Transcription elongation factor SPT5 (SUPT5H), Equus caballus [A0A3Q2HQ12]

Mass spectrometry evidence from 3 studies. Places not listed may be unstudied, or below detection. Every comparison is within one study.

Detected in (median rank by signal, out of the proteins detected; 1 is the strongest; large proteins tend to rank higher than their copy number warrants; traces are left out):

• deep digital flexor tendon: no. 1100 of 3900 (1 study)
• superficial digital flexor tendon: no. 1200 of 4600 (1 study)
• common digital extensor tendon: no. 1100 of 3800 (1 study)
• left ventricle: no. 2100 of 4500 (1 study)
• right atrium: no. 2100 of 4800 (1 study)
• right ventricle: no. 2200 of 4600 (1 study)
• left atrium: no. 2200 of 4500 (1 study)
• myofibroblasts: no. 2200 of 3200 (1 study)